# ZNF714, Zinc finger protein 714, Homo sapiens

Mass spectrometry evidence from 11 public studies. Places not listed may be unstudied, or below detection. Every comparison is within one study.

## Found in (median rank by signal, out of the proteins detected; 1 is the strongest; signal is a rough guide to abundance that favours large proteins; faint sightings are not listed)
* SEM cells [no. 1800 of 8100 (1 study)]
* MAST109 cells [no. 2100 of 8700 (1 study)]
* hCMEC/D3 cells [no. 1400 of 3200 (1 study)]
* SW620 cells [no. 2500 of 7200 (1 study)]
* Mast97 cells [no. 3000 of 8700 (1 study)]
* iPSC-derived astrocytes (Homo sapiens with JC polyomavirus) [no. 2800 of 7600 (1 study)]
* KCNR cells [no. 3400 of 8700 (1 study)]
* dermal microvascular endothelial cells [no. 4300 of 6500 (1 study)]
* LM2 cells [no. 4900 of 7100 (1 study)]

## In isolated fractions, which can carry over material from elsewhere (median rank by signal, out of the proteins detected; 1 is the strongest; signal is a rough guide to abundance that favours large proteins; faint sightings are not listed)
* HEK293T cells, microsomes [no. 550 of 5600 (1 study)]

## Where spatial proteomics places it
* nucleus [NCI-H1975 cells, NCI-H727 cells]

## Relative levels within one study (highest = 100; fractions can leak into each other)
* fractions of HEK293T cells: microsomes 100, SEC61b-positive ER membrane vesicles 45, whole 38

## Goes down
* human MDA-MB-231 breast cancer cells | CD44 siRNA knockdown vs control | 1.7x (n=3)
* human PaTu-8902 pancreatic cancer cells | 500 nM brequinar (7 days) vs DMSO | 1.6x (n=3)
* human PaTu-8902 pancreatic cancer cells | 5 uM brequinar (7 days) vs DMSO | 1.5x (n=3)

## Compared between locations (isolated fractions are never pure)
* human HEK293T cells expressing cleavable epitope-tagged SEC61b | microsomes vs cell lysate | 2.6x higher (n=3)